## Headspace volatiles of zedoary (Curcuma zedoaria) rhizome from Indonesia

Zedoary, or white turmeric, is a Curcuma species whose aromatic rhizome is used as a spice and in traditional medicine. Sliced rhizome grown in Indonesia was heated in a sealed vial. The released volatiles were captured by solid-phase microextraction and identified by gas chromatography–mass spectrometry.

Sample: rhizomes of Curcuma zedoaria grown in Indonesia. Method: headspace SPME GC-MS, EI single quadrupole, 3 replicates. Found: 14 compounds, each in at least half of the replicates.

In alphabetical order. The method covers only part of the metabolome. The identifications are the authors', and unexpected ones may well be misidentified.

- alpha-Guaiene
- alpha-Muurolene
- alpha-Pinene
- Aristolene
- Azulene, 1,2,3,5,6,7,8,8a-octahydro-1,4-dimethyl-7-(1-methylethenyl)-
- beta-Myrcene
- Borneol
- Bornyl acetate
- Camphene
- Camphor
- gamma-Muurolene
- Linalool
- trans-alpha-Bergamotene
- Tricyclene

Camphor, borneol, bornyl acetate, camphene and tricyclene point to a bornane-type monoterpene profile. Sesquiterpenes such as alpha-guaiene, aristolene and the muurolenes are also present.